## rplF – Large ribosomal subunit protein uL6 in Staphylococcus aureus [Q2FW21]

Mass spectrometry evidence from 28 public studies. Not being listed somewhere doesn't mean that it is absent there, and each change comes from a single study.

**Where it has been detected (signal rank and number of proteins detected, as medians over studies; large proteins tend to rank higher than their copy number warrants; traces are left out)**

  cultured cells — #44 of 1300 (22 studies, middle half 33 to 68)

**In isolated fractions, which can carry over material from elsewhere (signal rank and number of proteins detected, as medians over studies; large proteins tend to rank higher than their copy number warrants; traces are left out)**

  cultured cells, cell surface — #34 of 630 (2 studies, 7 to 62)
  cultured cells, culture medium — #78 of 550 (4 studies, 59 to 140)
  cultured cells, cytoplasm — #100 of 730 (1 study)
  cultured cells, insoluble fraction — #130 of 600 (1 study)

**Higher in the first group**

  nanopillar surface NW-850-5 vs smooth titanium control surface — Staphylococcus aureus Newman cells recovered from titanium discs after 24 h — 1.6× (n=3)
  monensin-resistant mutant 2 vs susceptible parent strain — Staphylococcus aureus USA300 JE2 strains grown in Mueller-Hinton broth — 1.4× (n=2)
  monensin-resistant mutant 4 vs susceptible parent strain — Staphylococcus aureus USA300 JE2 strains grown in Mueller-Hinton broth — 1.6× (n=2)
  SS1045B (0.5 uM, 18 h) vs DMSO vehicle — culture supernatant (secretome) of methicillin-resistant Staphylococcus aureus MRSA-1369 grown in chemically defined medium — 2.6× (n=3)

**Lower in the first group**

  sorafenib (1.5 µM) vs DMSO — culture supernatant of Staphylococcus aureus NCTC 8325 cells — 2.1× (n=4)
  A549 cell infection environment vs TSB medium — ciprofloxacin-resistant Staphylococcus aureus (strain NCTC 8325 background) — 1.8× (n=3)
  6 h vs 3 h of growth — secreted proteins from Staphylococcus aureus USA300 LAC cultures grown in TSB — 2.1× (n=4)
  16 h vs 3 h of growth — secreted proteins from Staphylococcus aureus USA300 LAC cultures grown in TSB — 3.4× (n=4)
  cefazolin (16 µg/mL) vs untreated — Staphylococcus aureus USA300 JE2 cultures in BHI broth — 2.2× (n=3)
  growth on bovine serum vs growth on BHI — Staphylococcus aureus JE2 (MRSA) cultures grown on agar — 2.4× (n=5)
  growth in milk vs growth on BHI — Staphylococcus aureus JE2 (MRSA) cultures grown on agar — 2.2× (n=5)

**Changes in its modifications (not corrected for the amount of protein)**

  S110 phosphorylation (Q2FW21): acidic pH 5.5 vs pH 7.4, wild type — Staphylococcus aureus NCTC 8325 cells — 2.2× higher (n=4)